Mus musculus Ldhal6b L-lactate dehydrogenase

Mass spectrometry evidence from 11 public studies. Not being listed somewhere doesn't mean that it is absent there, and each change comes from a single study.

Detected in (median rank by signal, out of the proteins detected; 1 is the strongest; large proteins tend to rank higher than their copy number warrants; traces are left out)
• sperm; rank 9 of 4200 (3 studies, 5 to 25)
• testis; rank 270 of 5100 (6 studies, 17 to 3500)

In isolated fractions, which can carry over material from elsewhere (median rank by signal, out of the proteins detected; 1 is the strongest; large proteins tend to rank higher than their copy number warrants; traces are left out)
• pachytene/diplotene/diakinesis spermatocytes, chromatin; rank 180 of 2000 (1 study)
• striatum, synaptosomes; rank 560 of 7800 (1 study)